Pseudomonas aeruginosa Probable transcriptional regulator (PA1226)

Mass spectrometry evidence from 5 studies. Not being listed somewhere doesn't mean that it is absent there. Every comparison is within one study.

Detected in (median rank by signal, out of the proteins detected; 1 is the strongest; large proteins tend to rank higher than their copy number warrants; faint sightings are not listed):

• cultured cells [#1800 of 3100 (4 studies, 860 to 2700)]
• cultured cells (Pseudomonas aeruginosa with Pseudomonas phage WCHPA-P1) [#2200 of 3400 (1 study)]

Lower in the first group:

• Pseudomonas aeruginosa clinical isolate LESB58 grown in cation-adjusted Mueller-Hinton broth; carbenicillin (4 h) vs untreated 4 h control: 2.4× (n=4)